**Caenorhabditis elegans B0303.11 (Solute carrier family 12 protein B0303.11)**

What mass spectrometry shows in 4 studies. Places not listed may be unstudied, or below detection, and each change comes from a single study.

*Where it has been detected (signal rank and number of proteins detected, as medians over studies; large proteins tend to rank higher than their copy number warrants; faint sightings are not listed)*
• young adult | #1700 of 5400 (1 study)

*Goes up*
• day 6 vs day 0, wild type — insoluble protein aggregates from Caenorhabditis elegans — 1.6x (n=3)
• adult day 12 vs adult day 2, both control RNAi — whole adult Caenorhabditis elegans worms fed E. coli HT115 — 1.7x (n=5)

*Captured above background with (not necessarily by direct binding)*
• SUTU-7::TurboID pull-down in maco-1 mutant vs SEC-61.B TurboID control — streptavidin pull-downs of biotinylated proteins from whole L4/young adult Caenorhabditis elegans MP3 strain — quantified only in SUTU-7 in maco-1 mutant (n=3)